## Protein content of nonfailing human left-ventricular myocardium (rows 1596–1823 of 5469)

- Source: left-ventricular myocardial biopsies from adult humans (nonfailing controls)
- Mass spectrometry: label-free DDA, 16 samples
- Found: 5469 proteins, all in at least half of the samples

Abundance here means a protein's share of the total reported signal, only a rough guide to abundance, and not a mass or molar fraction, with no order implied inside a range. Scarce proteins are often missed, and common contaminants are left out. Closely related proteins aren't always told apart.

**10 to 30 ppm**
AARS1 (Alanine--tRNA ligase, cytoplasmic) [P49588]; AARS2 (Alanine--tRNA ligase, mitochondrial) [Q5JTZ9]; ABCF1 (ATP-binding cassette sub-family F member 1) [Q8NE71]; ACACB (Acetyl-CoA carboxylase 2) [O00763]; ACY1 (Aminoacylase-1) [Q03154]; ADA (Adenosine deaminase) [P00813]; AIMP1 (Aminoacyl tRNA synthase complex-interacting multifunctional protein 1) [Q12904]; AKAP1 (A-kinase anchor protein 1, mitochondrial) [Q92667]; ALDH1L1 (Cytosolic 10-formyltetrahydrofolate dehydrogenase) [O75891]; ANXA4 (Annexin A4) [P09525]; AP1B1 (AP-1 complex subunit beta-1) [Q10567]; AP2M1 (AP-2 complex subunit mu) [Q96CW1]; APPL1 (DCC-interacting protein 13-alpha) [Q9UKG1]; ARHGAP17 (Rho GTPase-activating protein 17) [Q68EM7]; ARL3 (ADP-ribosylation factor-like protein 3) [P36405]; ARMT1 (Damage-control phosphatase ARMT1) [Q9H993]; ARPC1A (Actin related protein 2/3 complex subunit 1A) [E9PF58].
ART3 (Ecto-ADP-ribosyltransferase 3) [Q13508]; ASPG (60 kDa lysophospholipase) [Q86U10]; ASS1 (Argininosuccinate synthase) [P00966]; ATAD3B (ATPase family AAA domain-containing protein 3B) [Q5T9A4]; ATP6V1H (V-type proton ATPase subunit H) [Q9UI12]; ATPAF2 (ATP synthase mitochondrial F1 complex assembly factor 2) [Q8N5M1]; ATXN10 (Ataxin-10) [Q9UBB4]; B3GLCT (Beta-1,3-glucosyltransferase) [Q6Y288]; BABAM2 (BRISC and BRCA1-A complex member 2) [Q9NXR7]; BCAP31 (B-cell receptor-associated protein 31) [P51572]; BPNT1 (3'(2'),5'-bisphosphate nucleotidase 1) [O95861]; CACYBP (Calcyclin-binding protein) [Q9HB71]; CCAR2 (Cell cycle and apoptosis regulator protein 2) [Q8N163]; CCDC47 (PAT complex subunit CCDC47) [Q96A33]; CDIPT (CDP-diacylglycerol--inositol 3-phosphatidyltransferase) [O14735]; CHCHD2/CHCHD2P9 (Coiled-coil-helix-coiled-coil-helix domain-containing protein 2) [Q9Y6H1]; CHID1 (Chitinase domain-containing protein 1) [Q9BWS9].
CIRBP (Cold-inducible RNA-binding protein) [Q14011]; CISD2 (CDGSH iron-sulfur domain-containing protein 2) [Q8N5K1]; CLIP1 (CAP-Gly domain-containing linker protein 1) [P30622]; CMA1 (Chymase) [P23946]; CMC1 (COX assembly mitochondrial protein homolog) [Q7Z7K0]; CNP (2',3'-cyclic-nucleotide 3'-phosphodiesterase) [P09543]; COA3 (Cytochrome c oxidase assembly factor 3 homolog, mitochondrial) [Q9Y2R0]; COL28A1 (Collagen alpha-1(XXVIII) chain) [Q2UY09]; COMMD9 (COMM domain-containing protein 9) [Q9P000]; COMTD1 (Catechol O-methyltransferase domain-containing protein 1) [Q86VU5]; COPS8 (COP9 signalosome complex subunit 8) [Q99627]; COX20 (Cytochrome c oxidase assembly protein COX20, mitochondrial) [Q5RI15]; CRADD (Death domain-containing protein CRADD) [P78560]; CTNNA2 (Catenin alpha-2) [P26232]; CTNND1 (Catenin delta 1) [A0A669KB05]; CTSZ (Cathepsin Z) [Q9UBR2]; CUL2 (Cullin-2) [Q13617].
CUTC (Copper homeostasis protein cutC homolog) [Q9NTM9]; CYRIB (CYFIP-related Rac1 interactor B) [Q9NUQ9]; DHODH (Dihydroorotate dehydrogenase (quinone), mitochondrial) [Q02127]; DHRS4/DHRS4L2 (Dehydrogenase/reductase SDR family member 4) [Q9BTZ2]; DHTKD1 (2-oxoadipate dehydrogenase complex component E1) [Q96HY7]; DIAPH1 (Protein diaphanous homolog 1) [O60610]; DIXDC1 (Dixin) [Q155Q3]; DPP3 (Dipeptidyl peptidase 3) [Q9NY33]; DPP7 (Dipeptidyl peptidase 2) [Q9UHL4]; DSC2 (Desmocollin-2) [Q02487]; DYNLL1 (Dynein light chain 1, cytoplasmic) [P63167]; EIF3I (Eukaryotic translation initiation factor 3 subunit I) [Q13347]; EIF3K (Eukaryotic translation initiation factor 3 subunit K) [Q9UBQ5]; ELN (Elastin) [P15502]; ELOB (Elongin-B) [Q15370]; EPG5 (Ectopic P granules protein 5 homolog) [Q9HCE0]; EPM2A (Laforin) [O95278].
ERH (Enhancer of rudimentary homolog) [P84090]; ERO1A (ERO1-like protein alpha) [Q96HE7]; EXOC2 (Exocyst complex component 2) [Q96KP1]; EXOG (Nuclease EXOG, mitochondrial) [Q9Y2C4]; FAU (Ubiquitin-like FUBI-ribosomal protein eS30 fusion protein) [P62861]; FLAD1 (FAD synthase) [Q8NFF5]; GAN (Gigaxonin) [Q9H2C0]; GCAT (2-amino-3-ketobutyrate coenzyme A ligase, mitochondrial) [O75600]; GCSH (Glycine cleavage system H protein, mitochondrial) [P23434]; GFM2 (Ribosome-releasing factor 2, mitochondrial) [Q969S9]; GPHN (Gephyrin) [Q9NQX3]; GPX4 (Glutathione peroxidase) [K7ERP4]; GSK3B (Glycogen synthase kinase-3 beta) [P49841]; GSTM4 (Glutathione S-transferase Mu 4) [Q03013]; H1-5 (Histone H1.5) [P16401]; HAX1 (HCLS1-associated protein X-1) [O00165]; HEXA (Beta-hexosaminidase subunit alpha) [P06865].
HRG (Histidine-rich glycoprotein) [P04196]; HSPB3 (Heat shock protein beta-3) [Q12988]; HTRA2 (Serine protease HTRA2, mitochondrial) [O43464]; IGFALS (Insulin-like growth factor-binding protein complex acid labile subunit) [P35858]; IGKV2D-29/IGKV2-29 (Immunoglobulin kappa variable 2D-29) [A0A075B6S2]; IGLL5/IGLC1 (Immunoglobulin lambda-like polypeptide 5) [B9A064]; ITGA1 (Integrin alpha-1) [P56199]; KDM4B (Lysine-specific demethylase 4B) [O94953]; KHSRP (Far upstream element-binding protein 2) [Q92945]; KIAA0586 (KIAA0586) [A0A494C110]; KYAT1 (Kynurenine--oxoglutarate transaminase 1) [Q16773]; LAMA2 [A0A2R8YDM5]; LAMP1 (Lysosome-associated membrane glycoprotein 1) [P11279]; LASP1 (LIM and SH3 domain protein 1) [Q14847]; LONP2 (Lon protease homolog 2, peroxisomal) [Q86WA8]; LRP1 (Prolow-density lipoprotein receptor-related protein 1) [Q07954]; LRRC20 (Leucine-rich repeat-containing protein 20) [Q8TCA0].
MAIP1 (m-AAA protease-interacting protein 1, mitochondrial) [Q8WWC4]; MAP1A (Microtubule-associated protein 1A) [P78559]; MAP2K2 (Dual specificity mitogen-activated protein kinase kinase 2) [P36507]; MAPK1 (Mitogen-activated protein kinase 1) [P28482]; MARCHF5 (E3 ubiquitin-protein ligase MARCHF5) [Q9NX47]; MARS2 (Methionine--tRNA ligase, mitochondrial) [Q96GW9]; MCTS1/MCTS2 (Malignant T-cell-amplified sequence 1) [Q9ULC4]; MECP2 (Methyl-CpG-binding protein 2) [P51608]; MFN1 (Mitofusin-1) [Q8IWA4]; MLEC (Malectin) [Q14165]; MMS19 (MMS19 nucleotide excision repair protein homolog) [Q96T76]; MPO (Myeloperoxidase) [P05164]; MRPL37 (Large ribosomal subunit protein mL37) [Q9BZE1]; MRPL39 (Large ribosomal subunit protein mL39) [Q9NYK5]; MRPL4 (Large ribosomal subunit protein uL4m) [Q9BYD3]; MRPL40 (Large ribosomal subunit protein mL40) [Q9NQ50]; MRPS2 (Small ribosomal subunit protein uS2m) [Q9Y399].
MRPS23 (Small ribosomal subunit protein mS23) [Q9Y3D9]; MRPS26 (Small ribosomal subunit protein mS26) [Q9BYN8]; MRPS30 (Large ribosomal subunit protein mL65) [Q9NP92]; MSRB3 (Peptide-methionine (R)-S-oxide reductase) [F5H6G9]; MTERF4 (Transcription termination factor 4, mitochondrial) [Q7Z6M4]; MTOR (Serine/threonine-protein kinase mTOR) [P42345]; MYCBP2 (E3 ubiquitin-protein ligase MYCBP2) [O75592]; MYH15 (Myosin-15) [Q9Y2K3]; MYLK (Myosin light chain kinase, smooth muscle) [Q15746]; MYO1B (Unconventional myosin-Ib) [O43795]; NAPG (Gamma-soluble NSF attachment protein) [Q99747]; NDUFAF3 (NADH dehydrogenase [ubiquinone] 1 alpha subcomplex assembly factor 3) [Q9BU61]; NOL3 (Nucleolar protein 3) [O60936]; NOMO1 (BOS complex subunit NOMO1) [Q15155]; NONO (Non-POU domain-containing octamer-binding protein) [Q15233]; NOP58 (Nucleolar protein 58) [Q9Y2X3]; NOSIP (Nitric oxide synthase-interacting protein) [Q9Y314].
NRBP1 (Nuclear receptor-binding protein) [Q9UHY1]; NUP133 (Nuclear pore complex protein Nup133) [Q8WUM0]; OGT (UDP-N-acetylglucosamine--peptide N-acetylglucosaminyltransferase 110 kDa subunit) [O15294]; P4HA1 (Prolyl 4-hydroxylase subunit alpha-1) [P13674]; PARP14 (Protein mono-ADP-ribosyltransferase PARP14) [Q460N5]; PBXIP1 (Pre-B-cell leukemia transcription factor-interacting protein 1) [Q96AQ6]; PCYT2 (Ethanolamine-phosphate cytidylyltransferase) [Q99447]; PDCD6 (Programmed cell death protein 6) [O75340]; PERM1 (PGC-1 and ERR-induced regulator in muscle protein 1) [Q5SV97]; PET100 (Protein PET100 homolog, mitochondrial) [P0DJ07]; PFN2 (Profilin) [G5E9Q6]; PGLYRP2 (N-acetylmuramoyl-L-alanine amidase) [Q96PD5]; PHKA1 (Phosphorylase b kinase regulatory subunit alpha, skeletal muscle isoform) [P46020]; PIK3C3 (Phosphatidylinositol 3-kinase catalytic subunit type 3) [Q8NEB9]; PLD2 (Phospholipase D2) [O14939]; PLIN3 (Perilipin-3) [O60664]; POLDIP2 (Polymerase delta-interacting protein 2) [Q9Y2S7].
POPDC2 (Popeye domain-containing protein 2) [Q9HBU9]; PPFIBP1 (Liprin-beta-1) [Q86W92]; PPM1F (Protein phosphatase 1F) [P49593]; PPP1R12A (Protein phosphatase 1 regulatory subunit 12A) [O14974]; PPP2R5D (Serine/threonine-protein phosphatase 2A 56 kDa regulatory subunit delta isoform) [Q14738]; PPP5C (Serine/threonine-protein phosphatase 5) [P53041]; PREX1 (Phosphatidylinositol 3,4,5-trisphosphate-dependent Rac exchanger 1 protein) [Q8TCU6]; PRKG1 (cGMP-dependent protein kinase 1) [Q13976]; PRMT1 (Protein arginine N-methyltransferase 1) [Q99873]; PRPF40A (Pre-mRNA-processing factor 40 homolog A) [O75400]; PSMD4 (26S proteasome non-ATPase regulatory subunit 4) [Q5VWC4]; PSME4 (Proteasome activator complex subunit 4) [Q14997]; PTGIS (Prostacyclin synthase) [Q16647]; PTPA (Serine/threonine-protein phosphatase 2A activator) [Q15257]; RABGGTA (Geranylgeranyl transferase type-2 subunit alpha) [Q92696]; RALA (Ras-related protein Ral-A) [P11233]; RNF20 (E3 ubiquitin-protein ligase BRE1A) [Q5VTR2].
RNPEP (Aminopeptidase B) [Q9H4A4]; ROCK1 (Rho-associated protein kinase 1) [Q13464]; ROR1 (Inactive tyrosine-protein kinase transmembrane receptor ROR1) [Q01973]; RPIA (Ribose-5-phosphate isomerase) [P49247]; RPL26 (Large ribosomal subunit protein uL24) [P61254]; RPL36 (Large ribosomal subunit protein eL36) [Q9Y3U8]; RPL3L (Ribosomal protein uL3-like) [Q92901]; RPL8 (Large ribosomal subunit protein uL2) [P62917]; RPS21 (Small ribosomal subunit protein eS21) [P63220]; RPS23 (Small ribosomal subunit protein uS12) [P62266]; RPS3A (Small ribosomal subunit protein eS1) [P61247]; RPS6KA3 (Ribosomal protein S6 kinase alpha-3) [P51812]; RRBP1 (Ribosome-binding protein 1) [Q9P2E9]; RTCA (RNA 3'-terminal phosphate cyclase) [O00442]; S100A11 (Protein S100-A11) [P31949]; SAR1A (Small COPII coat GTPase SAR1A) [Q9NR31]; SDHD (Succinate dehydrogenase [ubiquinone] cytochrome b small subunit, mitochondrial) [O14521].
SERPINE1 (Plasminogen activator inhibitor 1) [P05121]; SKP1 (S-phase kinase-associated protein 1) [P63208]; SNRPF (Small nuclear ribonucleoprotein F) [P62306]; SNTB2 (Beta-2-syntrophin) [Q13425]; SNX1 (Sorting nexin-1) [Q13596]; SOD3 (Extracellular superoxide dismutase [Cu-Zn]) [P08294]; SRI (Sorcin) [P30626]; SSX2IP (Afadin- and alpha-actinin-binding protein) [Q9Y2D8]; STK24 (non-specific serine/threonine protein kinase) [B4DR80]; SUN1 (SUN domain-containing protein 1) [O94901]; SUN2 (SUN domain-containing protein 2) [Q9UH99]; SYNE2 (Nesprin-2) [Q8WXH0]; TARS3 (Threonine--tRNA ligase 2, cytoplasmic) [A2RTX5]; TBRG4 (FAST kinase domain-containing protein 4) [Q969Z0]; TGFB1I1 (Transforming growth factor beta-1-induced transcript 1 protein) [O43294]; TLR9 [H0Y858]; TMX3 (Protein disulfide-isomerase TMX3) [Q96JJ7].
TNK2 (Activated CDC42 kinase 1) [Q07912]; TRAPPC10 (Trafficking protein particle complex subunit 10) [P48553]; TXN2 (Thioredoxin, mitochondrial) [Q99757]; TXNDC17 (Thioredoxin domain-containing protein 17) [Q9BRA2]; U2AF1 (Splicing factor U2AF 35 kDa subunit) [Q01081]; U2AF2 (Splicing factor U2AF 65 kDa subunit) [P26368]; UBE2M (NEDD8-conjugating enzyme Ubc12) [P61081]; UBQLN2 (Ubiquilin-2) [Q9UHD9]; UBXN1 (UBX domain-containing protein 1) [Q04323]; UFSP2 (Ufm1-specific protease 2) [Q9NUQ7]; UQCC1 (Ubiquinol-cytochrome c reductase complex assembly factor 1) [Q9NVA1]; VCAN (Versican core protein) [P13611]; VPS25 (Vacuolar protein-sorting-associated protein 25) [Q9BRG1]; VPS29 (Vacuolar protein sorting-associated protein 29) [Q9UBQ0]; VPS4B (Vacuolar protein sorting-associated protein 4B) [O75351]; VTA1 (Vacuolar protein sorting-associated protein VTA1 homolog) [Q9NP79]; VWA1 (von Willebrand factor A domain-containing protein 1) [Q6PCB0].
WASHC5 (WASH complex subunit 5) [Q12768]; WBP2 (WW domain-binding protein 2) [Q969T9]; XPO7 (Exportin-7) [Q9UIA9]; YARS1 (Tyrosine--tRNA ligase, cytoplasmic) [P54577]; YARS2 (Tyrosine--tRNA ligase, mitochondrial) [Q9Y2Z4]; ZNF703/ZNF503 (Zinc finger protein 703) [Q9H7S9]; ZYX (Zyxin) [Q15942].